**Felis catus ARPC3, Actin-related protein 2/3 complex subunit 3**

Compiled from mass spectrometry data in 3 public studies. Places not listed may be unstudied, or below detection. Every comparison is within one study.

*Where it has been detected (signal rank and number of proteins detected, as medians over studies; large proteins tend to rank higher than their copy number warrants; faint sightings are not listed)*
oocytes | #370 of 3200 (1 study)
connective tissue | #360 of 1800 (1 study)
brain | #720 of 1300 (1 study)